## RUVBL2 RuvB-like 2, Homo sapiens (entries 1 to 242 of 1213)

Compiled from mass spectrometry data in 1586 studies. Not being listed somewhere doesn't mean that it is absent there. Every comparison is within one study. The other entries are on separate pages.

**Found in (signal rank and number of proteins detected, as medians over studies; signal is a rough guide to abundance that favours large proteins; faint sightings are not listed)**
  giant cell tumor of bone cells; #89 of 7000 (1 study)
  PSN1 cells; #120 of 8900 (1 study)
  Flp-In T-REx 293 cells; #120 of 8300 (1 study)
  small airway; #73 of 2600 (1 study)
  differentiated neurons; #82 of 3200 (1 study)
  osteosarcoma cells; #130 of 7100 (1 study)
  CHLA-266 cells; #82 of 2700 (1 study)
  1321N1 cells; #170 of 11000 (1 study)
  low-grade serous ovarian cancer cells; #110 of 3400 (1 study)
  sperm; #97 of 2600 (9 studies, middle half 72 to 130)
  urothelial tumor cells; #120 of 3700 (1 study)
  nasal epithelium ALI culture; #130 of 4300 (1 study)
  nasal epithelium ALI culture (Homo sapiens with Severe acute respiratory syndrome coronavirus 2); #140 of 4300 (1 study)
  brainstem organoids; #120 of 3000 (1 study)
  SaOS-2 cells; #160 of 5400 (2 studies, 90 to 230)
  honeycomb cyst airway; #130 of 3500 (1 study)
  KCNR cells; #200 of 8700 (1 study)
  293T cells (Homo sapiens with Severe acute respiratory syndrome coronavirus 2); #190 of 7600 (1 study)
  MAST109 cells; #210 of 8700 (1 study)
  Kasumi-1 cells; #150 of 4500 (3 studies, 140 to 370)
  lymphoma cell lines; #220 of 9100 (1 study)
  urothelial tumoroids; #140 of 3800 (1 study)
  Mast97 cells; #220 of 8700 (1 study)
  QBI-293 cells; #200 of 7000 (1 study)
  MOLT-4 cells; #180 of 5600 (2 studies, 160 to 200)
  SW480 and SW620 cells; #150 of 3700 (1 study)
  Ewing sarcoma xenograft tumors (Homo sapiens with Mus musculus); #180 of 5600 (1 study)
  NCM460 cells; #91 of 1300 (1 study)
  JJN-3 cells; #240 of 8400 (1 study)
  cultured cancer cells; #240 of 8300 (1 study)
  COR-L24 cells; #240 of 8500 (1 study)
  SH-SY5Y cells; #230 of 7100 (16 studies, middle half 190 to 300)
  SK-N-SH cells (Homo sapiens with Severe acute respiratory syndrome coronavirus 2); #190 of 4600 (1 study)
  KYSE-270 cells; #250 of 8300 (1 study)
  HaCaT cells (Homo sapiens with Human alphaherpesvirus 1); #220 of 5800 (1 study)
  SW1990 cells; #240 of 7000 (1 study)
  stem cell-derived cerebral organoids; #210 of 5600 (1 study)
  medulloblastoma; #260 of 7700 (2 studies, 210 to 300)
  U1 cells (Homo sapiens with Human immunodeficiency virus 1); #230 of 6400 (1 study)
  NCI-H23 cells; #220 of 5400 (2 studies, 160 to 280)
  bladder cancer cell lines; #210 of 4900 (1 study)
  22Rv1 cells; #220 of 5100 (9 studies, middle half 190 to 470)
  GSC456 glioblastoma stem cells; #260 of 7000 (1 study)
  MD55A3 cells; #270 of 7700 (1 study)
  OE19 cells; #180 of 3200 (1 study)
  NCI-H838 cells; #180 of 3100 (1 study)
  HEK293 Flp-In cells; #290 of 8400 (1 study)
  Flp-In 293 cells; #270 of 7700 (1 study)
  cortical organoids; #220 of 4800 (5 studies, 160 to 470)
  TEX cells; #270 of 6800 (1 study)
  293T cells; #240 of 5400 (2 studies, 190 to 280)
  A431/CCKBR cells; #190 of 3500 (1 study)
  A549-hACE2 cells (Homo sapiens with Severe acute respiratory syndrome coronavirus 2); #270 of 6700 (1 study)
  TT cells; #300 of 8100 (1 study)
  urothelial cells (Homo sapiens with BK polyomavirus); #280 of 7500 (1 study)
  HMy2.C1R cells; #290 of 7700 (1 study)
  RKO cells; #240 of 5200 (9 studies, middle half 230 to 360)
  SU.86.86 cells; #290 of 7900 (1 study)
  cervical squamous cell carcinoma cells; #260 of 6300 (1 study)
  MIA PaCa-2 cells; #240 of 5100 (13 studies, middle half 180 to 280)
  HL-60 cells; #230 of 4600 (6 studies, 96 to 510)
  SCC13 cells; #220 of 4400 (1 study)
  RT-112 cells; #170 of 2600 (2 studies, 160 to 190)
  medulloblastoma tumor; #310 of 8300 (1 study)
  differentiated neural progenitor cells; #260 of 5900 (1 study)
  GP2d cells; #270 of 6200 (1 study)
  HEK293T cells (Homo sapiens with Human immunodeficiency virus 2); #98 of 820 (1 study)
  urothelial cells; #300 of 7500 (1 study)
  Calu-3 cells (Homo sapiens with Severe acute respiratory syndrome coronavirus 2); #300 of 7400 (4 studies, 160 to 390)
  tumor pericytes; #260 of 5600 (1 study)
  A549-hACE2 cells; #280 of 6700 (1 study)
  LS1034 cells; #310 of 7900 (1 study)
  LS180 cells; #360 of 11000 (1 study)
  HCT116 cells; #250 of 5100 (34 studies, middle half 220 to 310)
  OCI-Ly1 cells; #310 of 7900 (1 study)
  A673 cells; #270 of 5900 (2 studies, 240 to 300)
  NALM-6 cells; #320 of 8100 (1 study)
  RD cells (Homo sapiens with Enterovirus A71); #180 of 2600 (1 study)
  VM-Cub-1 cells; #180 of 2400 (1 study)
  lung airway cells; #140 of 1500 (1 study)
  neural stem cells; #330 of 8400 (2 studies, 210 to 440)
  MEL202 R625G-DEG cells; #320 of 7900 (1 study)
  Calu-3 cells; #310 of 7400 (2 studies)
  iPSC-derived dopaminergic neurons; #340 of 8800 (1 study)
  A431 cells; #290 of 6200 (4 studies, 190 to 450)
  CD34+ hematopoietic stem/progenitor cells; #300 of 7000 (1 study)
  H4 neuroglioma cells; #220 of 3500 (1 study)
  cortical plate; #190 of 2600 (1 study)
  iPSC-derived podocytes; #220 of 3400 (1 study)
  OECM-1 cells; #300 of 6700 (1 study)
  A549 cells (Homo sapiens with Simian adenovirus Y25 with Severe acute respiratory syndrome coronavirus 2); #300 of 6400 (1 study)
  imBMEP-A cells; #220 of 3500 (1 study)
  iPSC-derived cardiac cells; #310 of 6800 (1 study)
  induced pluripotent stem cells; #310 of 7000 (20 studies, middle half 270 to 350)
  A375 cells; #280 of 5600 (16 studies, middle half 230 to 340)
  UM-UC-3 cells; #240 of 4100 (2 studies, 160 to 320)
  T-REx-293 cells; #310 of 7100 (2 studies, 230 to 400)
  A1847 cells; #250 of 4400 (1 study)
  BT-20 cells; #290 of 6000 (2 studies, 250 to 330)
  H1299 cells; #320 of 7300 (3 studies, 250 to 590)
  AML blasts; #290 of 5800 (2 studies, 70 to 510)
  T24 cells; #250 of 4400 (4 studies, 210 to 400)
  NIH:OVCAR-3 cells; #270 of 4900 (1 study)
  OCI-AML2 cells; #280 of 5200 (2 studies, 150 to 410)
  KBM-7 cells; #340 of 7500 (1 study)
  air-liquid interface bronchial epithelial cultures (Homo sapiens with Rhinovirus C); #170 of 1900 (1 study)
  SK-N-SH cells (Homo sapiens with Japanese encephalitis virus); #220 of 3200 (1 study)
  MDA-MB-435 cells; #180 of 2000 (1 study)
  SIG-M5 cells; #300 of 5800 (1 study)
  OPM-2 cells; #360 of 8100 (1 study)
  iPSC-derived astrocytes (Homo sapiens with JC polyomavirus); #340 of 7600 (1 study)
  NBL-S cells; #250 of 3900 (1 study)
  SK-N-SH cells (Homo sapiens with West Nile virus); #220 of 3200 (1 study)
  HEK293T cells (Homo sapiens with Human immunodeficiency virus 1); #110 of 800 (1 study)
  luminal progenitor cells; #310 of 5800 (1 study)
  KM12L4a cells; #300 of 5600 (1 study)
  embryoid bodies; #340 of 7200 (1 study)
  HT-29 cells; #340 of 7100 (6 studies, 180 to 1600)
  lentoid bodies; #380 of 8700 (1 study)
  Hs 578T cells; #300 of 5600 (2 studies, 290 to 320)
  SK-N-SH cells; #240 of 3300 (1 study)
  LNCaP-abl cells; #180 of 1900 (1 study)
  osteoblasts; #340 of 7100 (1 study)
  HPB-ALL cells; #230 of 3200 (1 study)
  MelJuSo cells; #290 of 5000 (2 studies, 220 to 360)
  HT-1080 cells; #290 of 5000 (5 studies, 160 to 360)
  SW480 cells; #330 of 6500 (9 studies, middle half 250 to 360)
  breast cell lines; #200 of 2300 (1 study)
  iPSC-derived retinal pigment epithelium; #360 of 7600 (1 study)
  HAP1 cells; #350 of 7000 (12 studies, middle half 290 to 450)
  LP-1 cells; #380 of 8100 (1 study)
  Huh7 cells (Homo sapiens with SARS coronavirus); #340 of 6500 (1 study)
  SUM159PT cells; #310 of 5600 (6 studies, 220 to 610)
  double-positive cells; #320 of 5800 (1 study)
  drain fluid; #160 of 1500 (1 study)
  HEL92.1.7 cells; #320 of 5800 (1 study)
  CD4+CCR6+ T cells; #300 of 5000 (1 study)
  RD cells; #370 of 7700 (2 studies, 360 to 380)
  UMRC-2 cells; #210 of 2400 (1 study)
  CCRF-CEM cells; #260 of 3600 (1 study)
  Huh7 cells (Homo sapiens with MERS coronavirus); #350 of 6900 (1 study)
  ventricular zone; #220 of 2600 (1 study)
  SK-MEL-28 cells; #360 of 7000 (2 studies, 340 to 370)
  internal thoracic artery endothelial cells; #230 of 3000 (1 study)
  VL-17A cells; #340 of 6100 (1 study)
  jejunal enteroids; #350 of 6700 (1 study)
  TIG-3 cells; #350 of 6700 (1 study)
  pancreatic cancer cells; #340 of 6300 (3 studies, 190 to 450)
  telencephalic organoids; #330 of 5900 (1 study)
  ovarian clear cell carcinoma cells; #340 of 6100 (1 study)
  iPSC-derived neural cells; #390 of 8300 (1 study)
  HEK293T cells; #300 of 4700 (50 studies, middle half 220 to 390)
  MV4-11 cells; #350 of 6300 (6 studies, 210 to 520)
  SNU-C5 cells (Homo sapiens with Escherichia coli); #420 of 9100 (1 study)
  A549 cells (Homo sapiens with Human adenovirus C serotype 5); #330 of 5600 (1 study)
  HEK293A cells; #290 of 4400 (1 study)
  SNU-C5 cells; #390 of 8000 (1 study)
  K562 cells; #340 of 5900 (24 studies, middle half 280 to 420)
  Panc-1 cells; #320 of 5300 (9 studies, middle half 240 to 360)
  92-1 cells; #240 of 2900 (1 study)
  neurons; #330 of 5800 (1 study)
  A2780 cells; #340 of 6100 (4 studies, 300 to 460)
  LX-2 cells; #380 of 7300 (2 studies, 340 to 420)
  HEK293 cells; #330 of 5400 (53 studies, middle half 240 to 400)
  KG-1 cells; #350 of 6000 (1 study)
  OKF6/TERT1 cells; #290 of 4100 (1 study)
  MCF7 and T47D cells; #380 of 7400 (1 study)
  PNT1A cells; #330 of 5300 (1 study)
  RMG-1 cells; #230 of 2500 (1 study)
  pericytes; #360 of 6500 (1 study)
  JeKo-1 cells; #340 of 5500 (1 study)
  ALL-SIL cells; #260 of 3300 (1 study)
  cancer cell lines; #380 of 6900 (2 studies, 320 to 440)
  A549 cells (Homo sapiens with Influenza A virus); #380 of 7100 (4 studies, 220 to 490)
  Ramos cells; #300 of 4500 (5 studies, 190 to 520)
  tumor; #360 of 6200 (1 study)
  SCaBER cells; #340 of 5400 (1 study)
  acute myeloid leukemia cells; #300 of 4300 (1 study)
  Merkel cell carcinoma xenograft tumor (Homo sapiens with Mus musculus); #470 of 11000 (1 study)
  SK-MEL-147 cells; #410 of 8000 (1 study)
  N/TERT keratinocytes; #310 of 4700 (1 study)
  HFFF2 cells; #380 of 6700 (1 study)
  Ewing sarcoma cells; #390 of 7300 (1 study)
  LUHMES cells; #320 of 4700 (2 studies, 250 to 380)
  upper respiratory tract swabs (Homo sapiens with Severe acute respiratory syndrome coronavirus 2); #160 of 1200 (1 study)
  C1R cells; #220 of 2200 (1 study)
  menstrual blood-derived mesenchymal stem cells; #160 of 1300 (1 study)
  A549-ACE2 cells; #350 of 5700 (3 studies, 120 to 970)
  induced neurons; #350 of 5900 (5 studies, 200 to 440)
  liver sinusoidal endothelial cells; #380 of 6800 (1 study)
  U937 cells; #340 of 5400 (6 studies, 280 to 930)
  SK-N-BE(2) cells; #380 of 6600 (2 studies, 250 to 500)
  BT12 cells; #230 of 2400 (1 study)
  Huh7 cells (Homo sapiens with Severe acute respiratory syndrome coronavirus 2); #360 of 5900 (2 studies, 330 to 390)
  NCI-H1650 cells; #270 of 3300 (1 study)
  BE(2)-C cells; #350 of 5400 (2 studies, 340 to 350)
  embryonic stem cells; #390 of 7100 (6 studies, 260 to 940)
  1BR3-hTERT cells; #400 of 7400 (1 study)
  SNU-387 cells; #370 of 6300 (2 studies, 190 to 550)
  SW1463 cells; #440 of 8600 (1 study)
  AC16 cells (Homo sapiens with Severe acute respiratory syndrome coronavirus 2); #310 of 4400 (1 study)
  neural stem cell spheroids; #240 of 2600 (1 study)
  retinal pigment epithelium; #400 of 7100 (1 study)
  A549-ACE2 cells (Homo sapiens with Severe acute respiratory syndrome coronavirus 2); #360 of 5700 (3 studies, 130 to 1200)
  trophectoderm-like cells; #440 of 8600 (1 study)
  A375R cells; #360 of 5600 (1 study)
  Expi293F cells; #280 of 3400 (1 study)
  Burkitt lymphoma tumor; #330 of 4900 (1 study)
  C-33 A cells; #180 of 1400 (1 study)
  pancreatic stellate cells; #310 of 4200 (1 study)
  KM12 cells; #360 of 5500 (2 studies, 300 to 410)
  pancreatic duct-like organoids; #350 of 5200 (2 studies, 320 to 380)
  EA.hy926 cells; #430 of 7900 (2 studies, 160 to 700)
  DAOY cells; #370 of 5900 (2 studies, 300 to 450)
  HBEC3-KT cells; #330 of 4600 (1 study)
  IMR-90 cells; #420 of 7500 (1 study)
  dermal microvascular endothelial cells; #400 of 6700 (2 studies, 300 to 500)
  colon cancer cells; #380 of 6100 (1 study)
  BJ-5ta cells; #390 of 6400 (1 study)
  P12-ICHIKAWA cells; #280 of 3300 (1 study)
  bone marrow leukemic blasts; #230 of 2200 (1 study)
  MDA-MB-231-LM2 cells; #370 of 5600 (1 study)
  SET-2 cells; #380 of 5900 (1 study)
  brain microvascular endothelial cells; #340 of 4900 (5 studies, 260 to 1000)
  NCI-H929 cells; #460 of 8500 (1 study)
  renal proximal tubular epithelial cells; #430 of 7500 (1 study)
  peripheral blood leukemia cells; #370 of 5600 (3 studies, 370 to 390)
  A549 cells (Homo sapiens with Influenza B virus); #360 of 5300 (1 study)
  SKOV3-IP1 cells; #400 of 6300 (1 study)
  ME-1 cells; #380 of 5800 (1 study)
  H9 embryonic stem cells; #340 of 4600 (1 study)
  MDA-MB-468 cells; #380 of 5600 (5 studies, 310 to 490)
  DKFZ-BT40 cells; #380 of 5600 (1 study)
  renal proximal tubular epithelial cells (Homo sapiens with BK polyomavirus); #440 of 7500 (1 study)
  SW620 cells; #360 of 5000 (6 studies, 290 to 440)
  HFFF2 cells (Homo sapiens with Human betaherpesvirus 5); #420 of 6800 (1 study)
  AML cells; #390 of 5800 (4 studies, 210 to 590)
  BLM cells; #440 of 7700 (1 study)
  bronchial epithelial cells; #310 of 3700 (3 studies, 290 to 800)
  KARPAS-45 cells; #300 of 3400 (1 study)
  pericytes (Homo sapiens with Human immunodeficiency virus 1 with Severe acute respiratory syndrome coronavirus 2); #410 of 6500 (1 study)
  LNCaP AI cells; #420 of 6700 (1 study)